Senp2 Sentrin-specific protease 2, Mus musculus

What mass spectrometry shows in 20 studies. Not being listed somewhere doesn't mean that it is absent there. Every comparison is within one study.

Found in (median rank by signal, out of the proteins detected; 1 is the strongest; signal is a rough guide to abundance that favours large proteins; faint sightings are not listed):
* mini-oocytes: rank 3100 of 6000 (1 study)
* CD8+ T cells: rank 3700 of 7500 (2 studies, 2100 to 5400)
* MIN6 cells: rank 4400 of 8300 (1 study)
* round spermatids: rank 4400 of 7000 (1 study)
* brain: rank 4100 of 5800 (1 study)
* embryonic stem cells: rank 4800 of 7500 (2 studies, 4000 to 5600)
* embryonic fibroblasts: rank 5900 of 8800 (1 study)

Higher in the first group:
* FOXK1 overexpression vs empty vector, both activated with CD3/CD28 for 24 h — primary CD4+ T cells from mice transduced with a Foxk1 vector vs primary CD4+ T cells from mice transduced with an empty vector — 1.6x (n=4)
* FOXK1 overexpression vs empty vector, both activated with CD3/CD28 for 48 h — primary CD4+ T cells from mice transduced with a Foxk1 vector vs primary CD4+ T cells from mice transduced with an empty vector — 1.6x (n=4)
* CD3/CD28 stimulation for 48 h vs not stimulated, Foxk1 knockout — CD8+ T cells from wild-type mice — quantified only in KO 48 h (n=4)
* oxaliplatin (25 uM, 48 h) vs vehicle — cultured dorsal root ganglion explants of adult wild-type mice — 2.7x (n=4)
* Lonp1 siRNA knockdown (48 h) vs non-targeting siRNA — immortalized mouse embryonic fibroblasts — quantified only in LONP1 KD (n=3)
* 6-AN/Cys@ZIF-8 (24 h) vs untreated — mouse Hepa1-6 hepatoma cells — 1.7x (n=4)
* CDAHFD vs regular chow — liver of mice — 1.5x (n=6)
* early pachytene vs zygotene spermatocytes — sorted male germ cells from mouse testis — 1.6x (n=3)

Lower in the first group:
* Compound 27 Elovl1 inhibitor (5 days) vs vehicle — cytoplasmic fraction of bone marrow cells from INR leukemic mice co-cultured with bone marrow endothelial cells — 1.6x (n=3)
* round spermatids vs late diplotene spermatocytes — sorted male germ cells from mouse testis — 2.2x (n=3)

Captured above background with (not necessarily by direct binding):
* APEX2-CDK3 proximity labeling vs control AAV — biotin-phenol proximity-labeled streptavidin pull-downs from AAV-infected primary mouse cortical neurons — 3.4x (n=3)

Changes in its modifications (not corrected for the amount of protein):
* S32 and/or S33 phosphorylation (Q91ZX6): insulin (100 nM, 10 min) vs no insulin, in control cells — mouse 3T3-L1 adipocytes differentiated in culture — 10x higher (n=6)
* S332 phosphorylation (Q91ZX6): insulin (100 nM, 10 min) vs no insulin, in control cells — mouse 3T3-L1 adipocytes differentiated in culture — quantified only in control insulin (n=6)
* S332 phosphorylation (Q91ZX6): insulin (100 nM, 10 min) vs no insulin, in MPQ-treated cells — mouse 3T3-L1 adipocytes differentiated in culture — quantified only in MPQ insulin (n=4)
* S332 phosphorylation (Q91ZX6): chronic insulin vs untreated, both insulin-stimulated — mouse 3T3-L1 adipocytes differentiated in culture — 3.5x lower (n=4)
* S332 phosphorylation (Q91ZX6): antimycin A vs untreated, both insulin-stimulated — mouse 3T3-L1 adipocytes differentiated in culture — 1.6x lower (n=4)
* S332 phosphorylation (Q91ZX6): HBSS starvation (1 h) vs fed DMEM, in ULK1-re-expressing cells — ULK1/ULK2 double knockout mouse embryonic fibroblasts — 4.2x lower (n=5)
* S333 phosphorylation (Q9HC62): 4OHT induction of cRAF-ErT2 (2 h) vs non-induced, both with DMSO — Erk1-knockout, Erk2-null mouse embryonic stem cells expressing analogue-sensitive Erk2 Q103A and inducible cRAF-ErT2 — 2x higher (n=3)
* S333 phosphorylation (Q9HC62): 1-NM-PP1 vs DMSO pretreatment, both with 4OHT induction — Erk1-knockout, Erk2-null mouse embryonic stem cells expressing analogue-sensitive Erk2 Q103A and inducible cRAF-ErT2 — 1.6x lower (n=3)
* T35 phosphorylation (Q91ZX6): chronic insulin vs untreated, both insulin-stimulated — mouse 3T3-L1 adipocytes differentiated in culture — 59x lower (n=4)